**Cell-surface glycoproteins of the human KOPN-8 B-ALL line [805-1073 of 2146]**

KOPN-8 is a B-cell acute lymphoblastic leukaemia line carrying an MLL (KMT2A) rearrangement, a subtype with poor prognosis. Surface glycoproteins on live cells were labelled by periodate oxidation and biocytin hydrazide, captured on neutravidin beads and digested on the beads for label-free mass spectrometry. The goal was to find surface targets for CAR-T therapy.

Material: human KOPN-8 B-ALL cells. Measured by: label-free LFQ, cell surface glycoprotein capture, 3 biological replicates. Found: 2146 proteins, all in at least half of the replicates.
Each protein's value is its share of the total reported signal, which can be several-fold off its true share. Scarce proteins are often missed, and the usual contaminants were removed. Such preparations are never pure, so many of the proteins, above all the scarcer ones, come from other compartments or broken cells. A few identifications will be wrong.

Rank,Symbol,Share (ppm),Seen in
805,MFGE8,110,3/3
806,SNRPD2,110,3/3
807,PNO1,110,3/3
808,TUBB4A,110,3/3
809,RPL35,110,3/3
810,SLAMF1,110,3/3
811,CADM4,110,3/3
812,MYO1F,110,3/3
813,MGRN1,110,3/3
814,TAP2,110,3/3
815,PRMT1,110,3/3
816,NIPSNAP1,110,3/3
817,TRIO,110,2/3
818,ERO1A,110,3/3
819,SF3B2,110,3/3
820,NOTCH1,110,3/3
821,THRAP3,110,3/3
822,CACHD1,110,3/3
823,DIMT1,110,3/3
824,SNRPB/SNRPN,110,3/3
825,SLC23A2,110,3/3
826,ARPC4,110,3/3
827,RPL36A,110,3/3
828,RPS5,110,3/3
829,UTP20,110,3/3
830,BAZ1A,100,3/3
831,ACTN4,100,3/3
832,HEATR1,100,3/3
833,RPL36AL,100,3/3
834,EBF1/EBF3,100,3/3
835,CYBC1,100,3/3
836,RAB21,100,3/3
837,SCARB2,100,3/3
838,FERMT3,100,3/3
839,SORT1,100,3/3
840,PRDX6,100,3/3
841,DIP2B,100,3/3
842,TAP1,100,3/3
843,THOC2,100,3/3
844,HACD3,100,3/3
845,CYC1,100,3/3
846,NOB1,100,3/3
847,TPM4,100,3/3
848,STAG2,100,3/3
849,DGKA,100,3/3
850,MFAP3,99,3/3
851,ZW10,99,3/3
852,PSMD1,99,3/3
853,ORAI3,99,3/3
854,XRN2,99,3/3
855,EIF3L,99,3/3
856,ACAP1,99,3/3
857,ELAC2,98,3/3
858,RNF149,98,3/3
859,SEH1L,98,2/3
860,DDX10,97,3/3
861,TCOF1,97,3/3
862,XPO5,97,3/3
863,YARS1,96,3/3
864,ARCN1,96,3/3
865,LCK,96,3/3
866,PCID2,96,3/3
867,DDX52,96,3/3
868,AGPS,95,3/3
869,ACAA2,95,3/3
870,SATB1,95,3/3
871,U2SURP,94,3/3
872,RPA1,94,3/3
873,EIF3I,94,3/3
874,LDHA,94,3/3
875,TMED10,94,3/3
876,PRPS1,94,3/3
877,TMEM154,94,3/3
878,SMARCC2,94,3/3
879,SYK,94,3/3
880,SMARCC1,94,3/3
881,SLC25A10,93,3/3
882,NDC1,93,3/3
883,EIF5A/EIF5A2/EIF5AL1,93,3/3
884,SUGP2,92,3/3
885,COPB2,91,3/3
886,YTHDF2,91,3/3
887,DIS3,91,3/3
888,PRKCSH,91,3/3
889,GOLIM4,90,3/3
890,MRPL13,90,3/3
891,PI4KA,90,3/3
892,SMPD4,90,3/3
893,SHMT2,90,3/3
894,UQCRFS1/UQCRFS1P1,89,3/3
895,NRAS/HRAS,89,3/3
896,FTSJ3,89,3/3
897,ACAT1,89,3/3
898,MEF2C,88,3/3
899,FMNL1,88,3/3
900,ADGRE2,88,3/3
901,SF3A3,87,3/3
902,BTN3A1,87,3/3
903,LMAN2,87,3/3
904,IGF2BP2,87,3/3
905,RPL36,87,3/3
906,NOMO2/NOMO3,87,3/3
907,NOC2L,87,3/3
908,MYLK,86,2/3
909,GEMIN5,86,3/3
910,DDOST,86,3/3
911,LDHB,86,3/3
912,CDC42,86,3/3
913,KHDRBS1,85,3/3
914,GATAD2B,85,3/3
915,CRYBG3,85,3/3
916,KHSRP,85,3/3
917,LONP1,85,3/3
918,GNAI3,85,3/3
919,TST,84,3/3
920,HK2,84,3/3
921,STRBP,84,3/3
922,DNAJC13,84,3/3
923,DUT,84,3/3
924,NUP188,84,3/3
925,CALM1,83,3/3
926,MDH2,83,3/3
927,ITGAV,83,3/3
928,VPS4B,83,3/3
929,HNRNPH3,83,3/3
930,SCRIB,82,3/3
931,CAT,82,3/3
932,IPO9,81,3/3
933,NME1,81,3/3
934,RPL7L1,81,3/3
935,MAP1S,81,3/3
936,CPSF7,80,3/3
937,SAP18,80,3/3
938,ATAD2,80,3/3
939,YWHAG,80,3/3
940,SSR1,79,3/3
941,EIF2S3/EIF2S3B,79,3/3
942,NELFB,79,3/3
943,VWA8,79,3/3
944,ABCC5,79,3/3
945,MAP4K4,79,3/3
946,SNTB1,78,2/3
947,RTCB,78,3/3
948,PSMD6,78,3/3
949,RAB27A,78,3/3
950,SEPTIN7,78,3/3
951,SMCHD1,78,3/3
952,RHEB,78,3/3
953,VDAC1,78,3/3
954,MAP2K1,78,3/3
955,RPS6KA3,78,3/3
956,KAT7,78,3/3
957,DHX30,77,3/3
958,MRPS27,77,3/3
959,DLD,77,3/3
960,ATP2A3,77,3/3
961,MAT2A,77,3/3
962,RIF1,77,3/3
963,USP7,77,3/3
964,POGZ,76,3/3
965,TNPO2,75,3/3
966,NDUFS2,75,3/3
967,SLC34A2,75,3/3
968,GALNT2,74,3/3
969,LDLR,74,3/3
970,PGK1,74,3/3
971,SF3A1,74,3/3
972,ACSL3,74,3/3
973,RFC4,74,3/3
974,ZAP70,74,3/3
975,G3BP2,74,3/3
976,USP11,74,3/3
977,ATP1A3,74,3/3
978,DHFR,74,3/3
979,ATP5PB,73,3/3
980,AAAS,73,3/3
981,HDAC2,73,3/3
982,ZC3H11A,73,3/3
983,URB1,72,3/3
984,DDX51,72,3/3
985,ACIN1,71,3/3
986,TELO2,71,3/3
987,LAMP1,71,3/3
988,GNA13,71,3/3
989,RBBP7,71,3/3
990,PCDHGC3,71,3/3
991,CLPTM1L,71,3/3
992,MRPS22,71,3/3
993,VPREB1,71,3/3
994,EEF1D,70,3/3
995,KNTC1,70,3/3
996,TRIM25,70,3/3
997,IDI1,70,3/3
998,SRM,70,3/3
999,APOBEC3C,70,3/3
1000,WAPL,70,3/3
1001,ACADVL,70,3/3
1002,PXDN,70,2/3
1003,GLYR1,70,3/3
1004,PMPCB,69,3/3
1005,TAOK3,69,3/3
1006,DAAM1,69,3/3
1007,VIRMA,69,3/3
1008,AP3M1,69,3/3
1009,RPS28,69,3/3
1010,AP2B1,69,3/3
1011,UBA2,69,3/3
1012,RCL1,69,3/3
1013,RPL26L1,69,3/3
1014,SF3A2,68,3/3
1015,EFR3A,68,3/3
1016,VAV2,68,3/3
1017,FABP5,68,3/3
1018,AARS1,68,3/3
1019,PSMD14,68,3/3
1020,CENPV,68,3/3
1021,BYSL,68,3/3
1022,SMARCA2,68,3/3
1023,DDX46,67,3/3
1024,PSIP1,67,3/3
1025,PRP4K,67,3/3
1026,MRPL37,67,3/3
1027,PDHA1,67,3/3
1028,YY1,67,3/3
1029,LYAR,67,3/3
1030,ROR1,67,3/3
1031,ATXN10,67,3/3
1032,PUF60,67,3/3
1033,SAE1,66,3/3
1034,SPCS3,66,3/3
1035,SART3,66,3/3
1036,ELOC,66,3/3
1037,DDX50,66,3/3
1038,WASHC4,66,3/3
1039,NDUFA5,66,3/3
1040,CAPZB,66,3/3
1041,ARHGEF6,66,3/3
1042,CDK9,66,3/3
1043,DHX37,66,3/3
1044,AP2M1,65,3/3
1045,RASGRP2,65,3/3
1046,TXNDC5,65,3/3
1047,TBC1D5,65,3/3
1048,BUB3,65,3/3
1049,DDX6,65,3/3
1050,DDX20,65,3/3
1051,GEMIN4,65,3/3
1052,TUBGCP3,65,3/3
1053,SRSF11,65,3/3
1054,ABI1,65,3/3
1055,NEK9,64,3/3
1056,TMED7,64,3/3
1057,SIN3A,64,3/3
1058,GCDH,64,3/3
1059,NIPBL,64,3/3
1060,RPS6KA1,64,3/3
1061,CSK,64,3/3
1062,KIF5B,64,3/3
1063,HLA-F,63,3/3
1064,CRIP1,63,3/3
1065,ARGLU1,63,3/3
1066,IKZF2,63,3/3
1067,PRDX3,63,3/3
1068,ACTR3,62,3/3
1069,ATXN2L,62,3/3
1070,SNAP23,62,3/3
1071,GNL2,62,3/3
1072,COPE,62,3/3
1073,FCRLA,62,3/3